# SAOUHSC_01043 Dihydrolipoyl dehydrogenase, Staphylococcus aureus

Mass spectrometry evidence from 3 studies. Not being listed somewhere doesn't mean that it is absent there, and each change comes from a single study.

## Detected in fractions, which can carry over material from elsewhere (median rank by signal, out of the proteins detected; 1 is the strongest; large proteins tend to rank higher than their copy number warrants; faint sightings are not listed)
  cultured cells, cell surface | rank 52 of 750 (1 study)

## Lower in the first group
  ciprofloxacin-resistant Staphylococcus aureus (strain NCTC 8325 background); A549 cell infection environment vs TSB medium: 1.7-fold (n=3)

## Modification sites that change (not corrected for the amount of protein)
  S93 phosphorylation (Q2G2A3): Staphylococcus aureus cultures exposed to acidic DMEM; stp deletion vs wild type: 1.7-fold lower (n=4)
  T394 phosphorylation (Q2G2A3): Staphylococcus aureus NCTC 8325 cells; stp deletion vs wild type, both at pH 5.5: 2.9-fold higher (n=4)